== Chlorocebus sabaeus METTL1 (tRNA (guanine-N(7)-)-methyltransferase) [A0A0D9QX55] ==

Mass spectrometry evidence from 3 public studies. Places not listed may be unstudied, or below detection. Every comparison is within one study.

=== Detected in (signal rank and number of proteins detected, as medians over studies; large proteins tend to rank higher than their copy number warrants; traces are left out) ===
* COS-7 cells	rank 2100 of 7900 (1 study)
* Vero E6 cells	rank 2200 of 5100 (2 studies, 2100 to 2300)
* Vero E6 cells (Chlorocebus sabaeus with Severe acute respiratory syndrome coronavirus 2)	rank 2400 of 5200 (2 studies, 2400 to 2500)